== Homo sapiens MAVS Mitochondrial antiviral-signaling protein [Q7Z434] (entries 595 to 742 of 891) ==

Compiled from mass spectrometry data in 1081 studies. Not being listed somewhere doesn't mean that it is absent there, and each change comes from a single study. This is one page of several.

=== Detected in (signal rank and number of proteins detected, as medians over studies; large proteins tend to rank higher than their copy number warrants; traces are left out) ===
SEM cells  rank 4000 of 8100 (1 study)
iPSC-derived dopaminergic neurons  rank 4200 of 8800 (1 study)
renal proximal tubular epithelial cells  rank 3900 of 7500 (1 study)
renal proximal tubular epithelial cells (Homo sapiens with BK polyomavirus)  rank 4000 of 7500 (1 study)
NALM-6 cells  rank 4200 of 8100 (1 study)
choroid plexus organoids  rank 3700 of 6300 (1 study)
double-positive cells  rank 3500 of 5800 (1 study)
cervical squamous cell carcinoma cells  rank 3800 of 6300 (1 study)
urothelial cells  rank 4100 of 7500 (1 study)
ML-2 cells  rank 3600 of 5800 (1 study)
urothelial cells (Homo sapiens with BK polyomavirus)  rank 4200 of 7500 (1 study)
THP-1 cells (Homo sapiens with Semliki Forest virus)  rank 3400 of 4900 (1 study)
patient-derived tumoroids  rank 3900 of 6600 (1 study)
iPSC-derived neuronal cells  rank 4300 of 7600 (1 study)
neurons  rank 3800 of 5800 (1 study)
HEL cells  rank 3700 of 5500 (1 study)
KM12L4a cells  rank 3800 of 5600 (1 study)
lymphoma cell lines  rank 4800 of 9100 (1 study)
telencephalic organoids  rank 3900 of 5900 (1 study)
HEK293T cells (Homo sapiens with Severe acute respiratory syndrome coronavirus 2)  rank 3700 of 5200 (1 study)
OV81.2 cells  rank 4400 of 7200 (1 study)
luminal progenitor cells  rank 4000 of 5800 (1 study)
skin tumor  rank 4200 of 6500 (1 study)
KCNR cells  rank 5000 of 8700 (1 study)
Mast97 cells  rank 5100 of 8700 (1 study)
LNCaP AI cells  rank 4500 of 6700 (1 study)
embryoid bodies  rank 4700 of 7200 (1 study)
white matter  rank 4600 of 6900 (1 study)
Flp-In 293 cells  rank 5000 of 7700 (1 study)
MAST109 cells  rank 5400 of 8700 (1 study)

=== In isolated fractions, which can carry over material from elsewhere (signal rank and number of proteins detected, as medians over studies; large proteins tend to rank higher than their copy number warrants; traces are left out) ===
SH-SY5Y cells, mitochondria  rank 180 of 3000 (1 study)
NCI-H358 tumoroids, extracellular matrix extract  rank 280 of 2500 (1 study)
HCT116 cells, mitochondria  rank 340 of 2700 (1 study)
adipocytes, mitochondria  rank 300 of 2000 (1 study)
U2OS cells, mitochondria  rank 330 of 2100 (1 study)
P493-6 cells, membranes  rank 410 of 2700 (1 study)
iPSC-derived cardiac fibroblast matrix, decellularized extracellular matrix  rank 610 of 5700 (1 study)
SK-BR-3 cells, membranes  rank 420 of 2500 (1 study)
Caco-2 cells, membranes  rank 450 of 2600 (1 study)
HAP1 cells, mitochondria  rank 540 of 2700 (1 study)
SHEP21N cells, membranes  rank 580 of 3200 (1 study)
PC-3 cells, membranes  rank 710 of 4600 (1 study)
fibroblasts, organelles  rank 880 of 6700 (1 study)
glioblastoma cells, mitochondria-associated membranes  rank 940 of 7500 (1 study)
lung adenocarcinoma cell lines, membranes  rank 580 of 2200 (1 study)
MDA-MB-231 cells, membranes  rank 840 of 4300 (1 study)
HEK293T cells, mitochondria  rank 680 of 2800 (2 studies, 560 to 800)
PNT2 cells, membranes  rank 710 of 3000 (1 study)
HEK293 cells, mitochondria  rank 680 of 2700 (6 studies, 220 to 1500)
fibroblasts, nucleus  rank 1100 of 6600 (1 study)
fibroblasts, mitochondria-enriched membranes  rank 800 of 3100 (1 study)
IMR-90 cells, insoluble fraction  rank 1200 of 7300 (1 study)
retinal pigment epithelium, mitochondria-enriched fraction  rank 1000 of 4100 (1 study)
N/TERT keratinocytes, cell surface  rank 840 of 2800 (1 study)
SH-SY5Y cells, plasma membrane  rank 1100 of 4600 (1 study)
HCT116 cells, nucleus  rank 1200 of 4700 (1 study)
HEK293F cells, microsomes  rank 1000 of 3500 (1 study)
IMR-5 cells, plasma membrane  rank 1200 of 4500 (1 study)
rhabdomyosarcoma cells, membranes  rank 1200 of 4500 (1 study)
SK-N-AS cells, plasma membrane  rank 1200 of 4400 (1 study)
engineered vascular tissue, soluble extract  rank 1700 of 8100 (1 study)
fibroblasts, organelles (Homo sapiens with Murine respirovirus)  rank 1500 of 6700 (1 study)
foreskin fibroblasts, nucleus  rank 1300 of 4500 (1 study)
SK-N-BE(2)-C cells, plasma membrane  rank 1300 of 4900 (1 study)
IMR-90 cells, soluble fraction  rank 1600 of 7100 (1 study)
neuroblastoma xenograft, plasma membrane  rank 1300 of 4400 (1 study)
foreskin fibroblasts, cytoplasm  rank 1700 of 5900 (1 study)
fibroblasts, nucleus (Homo sapiens with Murine respirovirus)  rank 1900 of 6600 (1 study)
A549 cells, early endosomes (Homo sapiens with Influenza A virus)  rank 2100 of 7400 (1 study)

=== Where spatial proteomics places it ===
mitochondrion  NCI-H1568 cells, NCI-H1975 cells, NCI-H2009 cells, NCI-H727 cells, Flp-In 293 cells, U2OS cells, liver, HEK293 cells, SGBS adipocytes, iNeurons, A549 cells
mitochondrial membrane  HCC827 cells, MCF7 cells, NCI-H322 cells, U251 cells

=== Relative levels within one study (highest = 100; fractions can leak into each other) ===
central nervous system cancer cell lines 100, urinary tract cancer cells 91, bone cancer cell lines 83, liver cancer cell lines 82, down to kidney cancer cell lines 50
MCF7 cells 100, HCC1419 cells 80, SUM149PT cells 74, MDA-MB-157 cells 69, down to T47D cells 56
hepatocytes 100, hepatic stellate cells 40, liver sinusoidal endothelial cells 40, Kupffer cells 27
foreskin fibroblasts 100, embryoid bodies 34, induced pluripotent stem cells 32
foreskin fibroblasts 100, embryoid bodies 59, embryonic stem cells 53
ME-1 cells 100, OCI-AML3 cells 74, Kasumi-1 cells 67, OCI-AML5 cells 66, down to ML-2 cells 24
RPMI-7951 cells 100, SK-MEL-3 cells 80, G-361 cells 52, SH-4 cells 51, down to SK-MEL-1 cells 24
TALL-104 cells 100, COG-LL-394h cells 88, MOLT-4 cells 78, Kasumi-10 cells 76, down to HPB-ALL cells 50
HUVEC 100, iPSC-derived endothelial cells 49, induced pluripotent stem cells 14
fractions of trophectoderm stem cells: whole 100, nanovesicles 100
CAL-33 cells 100, SK-N-AS cells 54, HEK293T cells 41, Jurkat cells 38
white adipose tissue 100, adipocytes 69, stromal vascular fraction 44
RPE1 cells 100, HEK293T cells 55, HCT116 cells 48, U2OS cells 45
SNU-387 cells 100, HuH-6 cells 92, HepG2 cells 92, Huh7 cells 67, down to Hep3B cells 41
MCF7 cells 100, NCI-H1975 cells 84, SK-MEL-2 cells 36, SK-MEL-147 cells 34, down to LPS141 cells 18
MIA PaCa-2 cells 100, AsPC-1 cells 77, Panc 10.05 cells 60, HPAC cells 37, down to SW1990 cells 26
GAMG cells 100, A549 cells 48, HepG2 cells 46, RKO cells 43, down to HEK293 cells 5
SNU-387 cells 100, Huh-6 cells 94, HepG2 cells 92, Huh7 cells 68, down to Hep3B cells 42
GIN8 cells 100, GIN31 cells 83, astrocytes 41, GIN28 cells 26
GIN8 cells membranes 100, GIN31 cells membranes 66, astrocytes membranes 34, GIN28 cells membranes 17
SK-OV-3 cells 100, OVSAHO cells 43, JHOC-5 cells 43, CaOV3 cells 36, down to NIH:OVCAR-3 cells 19
K562 cells 100, MOLM-16 cells 55, NOMO-1 cells 35
fractions of HEK293T cells: SEC61b-positive ER membrane vesicles 100, whole 63, microsomes 53

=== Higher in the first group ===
6 Gy irradiation (48 h) vs untreated, in PBRM1 knockout cells — human 1BR3-hTERT immortalized fibroblasts — 1.3× (n=2)
dBET6-resistant vs parental — human A1847 ovarian cancer cells — 1.8× (n=4)
vemurafenib (24 h) vs untreated — human A375 melanoma cells — 1.6× (n=3)
bleomycin (60 ug/mL, 72 h) vs DMSO control — human A549 lung adenocarcinoma cells — 1.6× (n=5)
24 h after induction vs uninduced, both DMSO vehicle — chromatin fraction of human BLaER1 cells — 2.2× (n=3)
BT-549 triple-negative breast cancer cells vs non-tumorigenic MCF-10A cells — human BT-549 breast cancer cells vs human MCF-10A breast epithelial cells — 1.6× (n=9)
directed maturation protocol vs serum-free protocol — human pluripotent stem cell-derived cardiac organoids — 1.7× (n=4)
rosiglitazone vs solvent control — adipocytes differentiated in culture from stromal vascular fraction cells of human subcutaneous adipose tissue — 1.6× (n=7)
doxycycline-induced EWSR1-FLI1 knockdown vs untreated — human EW-7 Ewing sarcoma cells with doxycycline-inducible EWSR1-FLI1 shRNA — 1.6× (n=3)
invasive carcinoma vs FOXJ1-negative epithelium — laser-microdissected epithelial cells from human fallopian tube lesions and high-grade serous carcinoma — 2× (n=6)
YRDC knockdown vs control knockdown, both in high threonine medium — human GSC456 glioblastoma stem cells — 1.6× (n=4)
chronic heat stress 39 °C for 4 days vs 37 °C, wild type — human HEK293T cells — 1.7× (n=3)
chronic heat stress 39 °C for 4 days vs 37 °C, Hsp90α knockout — human HEK293T cells — 1.8× (n=3)
chronic heat stress 39 °C for 4 days vs 37 °C, Hsp90β knockout — human HEK293T cells — 1.7× (n=3)
day 7 vs day 0 of differentiation — human imBMEP-A immortalized bone marrow erythroid progenitor cells — 2.5× (n=8)
induced hepatocytes vs iPSCs, both control — induced hepatocytes differentiated from human iPSCs in culture vs human induced pluripotent stem cells — 4.4× (n=5)
Ngn2-induced neurons (18 days) vs hiPSCs — human hiPSC-derived Ngn2-induced neurons vs human hiPSCs — 2.4× (n=2)
day 2 vs day 0 of neuronal differentiation — H9 human embryonic stem cells differentiating into induced neurons by NGN2 induction — 1.4× (n=2)
day 4 vs day 0 of neuronal differentiation — H9 human embryonic stem cells differentiating into induced neurons by NGN2 induction — 1.5× (n=2)
day 6 vs day 0 of neuronal differentiation — H9 human embryonic stem cells differentiating into induced neurons by NGN2 induction — 1.5× (n=2)
day 8 vs day 0 of neuronal differentiation — H9 human embryonic stem cells differentiating into induced neurons by NGN2 induction — 1.7× (n=2); this study has 2 more such comparisons
day 60 vs day 5 of maturation, wild type — human iPSC-derived cardiomyocytes — 2.5× (n=3)
day 60 vs day 5 of maturation, cTnC D65A mutant — human iPSC-derived cardiomyocytes — 3× (n=3)
iPSC-derived endothelial cells (day 21) vs undifferentiated iPSCs — human iPSC-derived endothelial cells vs human induced pluripotent stem cells — 3.8× (n=3)
day 17 of differentiation vs day 0 — human induced pluripotent stem cells differentiated into keratinocytes in culture — 2.6× (n=5)
day 5 vs day 3 of doxycycline-induced NGN3 differentiation — human NGN3-inducible iPSC-derived neurons (NGN3m line) differentiated in culture — 1.9× (n=3)
day 4 of differentiation vs day 0 iPSCs — human Ff-I01 iPSCs differentiated into hepatocyte-like cells in 2D culture — 1.7× (n=2)
day 7 of differentiation vs day 0 iPSCs — human Ff-I01 iPSCs differentiated into hepatocyte-like cells in 2D culture — 3× (n=3)
day 9 of differentiation vs day 0 iPSCs — human Ff-I01 iPSCs differentiated into hepatocyte-like cells in 2D culture — 3.1× (n=3)
day 11 of differentiation vs day 0 iPSCs — human Ff-I01 iPSCs differentiated into hepatocyte-like cells in 2D culture — 3.6× (n=3); this study has 3 more such comparisons
apical-out suspension culture vs Matrigel culture, both in differentiation medium for 6 days — human jejunal enteroids derived from adult stem cells — 2.5× (n=4)
PMA vs untreated, in SNORD91A-inactivated cells — human K562 cells with SNORD91A gene inactivated — 1.6× (n=4)
ATP6V1E1 knockdown vs non-targeting control — lysosomes isolated by Lyso-IP from human K562 CRISPRi cells (total lysosomal extract) — 3× (n=3)
chromophobe renal cell carcinoma tumour vs adjacent healthy kidney tissue — adjacent non-tumour kidney tissue from patients with chromophobe renal cell carcinoma — 1.8× (n=10)
10 nM R1881 vs ethanol vehicle — human LNCaP cells grown in charcoal-stripped serum medium — 1.5× (n=3)
day 15 of differentiation vs day 0, wild type — human LUHMES cells differentiated towards neurons in culture — 2.2× (n=3)
TGF-β1 (10 days) vs untreated — human MCF10A cells — 1.4× (n=2)
palbociclib (7 days) vs DMSO, in serum-containing medium — human MDA-MB-231 breast cancer cells — 1.6× (n=2)
palbociclib (7 days) vs DMSO, serum-free medium for the last 24 h — human MDA-MB-231 breast cancer cells — 1.5× (n=3)
palbociclib (7 days) vs DMSO — serum-free culture medium of human MDA-MB-231 breast cancer cells — 1.3× (n=3)
MDA-MB-231 triple-negative breast cancer cells vs non-tumorigenic MCF-10A cells — human MDA-MB-231 breast cancer cells vs human MCF-10A breast epithelial cells — 2× (n=9)
doxycycline-induced EWSR1-FLI1 knockdown vs untreated — human MHH-ES-1 Ewing sarcoma cells with doxycycline-inducible EWSR1-FLI1 shRNA — 1.6× (n=3)
E14 (1 µM, 18 h) vs DMSO — human MM.1S multiple myeloma cells — 2.6× (n=4)
acinar cell carcinoma vs normal — formalin-fixed paraffin-embedded pancreas tissue from people — 1.8× (n=9)
pancreatic ductal adenocarcinoma vs normal — formalin-fixed paraffin-embedded pancreas tissue from people — 1.5× (n=9)
PC3 prostate cancer cells vs benign RWPE-1 cells, both in MEM — human PC3 prostate cancer cells vs human RWPE-1 benign prostate epithelial cells — 1.5× (n=3)
doxycycline-induced EWSR1-FLI1 knockdown vs untreated — human RD-ES Ewing sarcoma cells with doxycycline-inducible EWSR1-FLI1 shRNA — 1.5× (n=3)
day 8 vs day 0 of neuronal induction, 2D culture — human ReNcell neural stem cells differentiated into neurons — 1.9× (n=2)
day 18 vs day 0 of neuronal induction, 2D culture — human ReNcell neural stem cells differentiated into neurons — 1.9× (n=2)
differentiated vs undifferentiated, wild type — human SH-SY5Y neuroblastoma cells — 1.5× (n=3)
FT671 vs DMSO, undifferentiated — human SH-SY5Y neuroblastoma cells — 1.6× (n=3)
retinoic acid in 10% FBS for 6 days vs undifferentiated — human SH-SY5Y neuroblastoma cells — 3.3× (n=3)
retinoic acid then retinoic acid plus TPA in 10% FBS for 6 days vs undifferentiated — human SH-SY5Y neuroblastoma cells — 2.2× (n=3)
retinoic acid in 3% FBS for 6 days vs undifferentiated — human SH-SY5Y neuroblastoma cells — 1.6× (n=3)